Title: Bos taurus Fibroblast growth factor-binding protein 1 (FGFBP1)

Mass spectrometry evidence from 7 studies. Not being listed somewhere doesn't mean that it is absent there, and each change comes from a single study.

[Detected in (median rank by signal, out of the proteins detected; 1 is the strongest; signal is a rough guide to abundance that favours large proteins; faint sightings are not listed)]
  milk (Bos mutus with Bos taurus)  rank 36 of 410 (1 study)
  yogurt (microbial community with Bos taurus)  rank 50 of 580 (1 study)
  cottage cheese (microbial community with Bos taurus)  rank 58 of 700 (1 study)
  Brie cheese (microbial community with Bos taurus)  rank 89 of 1400 (1 study)
  milk  rank 55 of 400 (3 studies, 42 to 64)
  sour cream (microbial community with Bos taurus)  rank 57 of 400 (1 study)
  milk somatic cells  rank 110 of 1500 (1 study)
  kefir (microbial community with Bos taurus)  rank 63 of 390 (1 study)
  rumen epithelium  rank 1500 of 3000 (1 study)

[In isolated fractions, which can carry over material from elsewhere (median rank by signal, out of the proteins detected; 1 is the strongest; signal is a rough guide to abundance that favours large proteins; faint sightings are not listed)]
  milk, extracellular vesicles  rank 41 of 490 (1 study)
  infant formula, extracellular vesicles  rank 44 of 480 (1 study)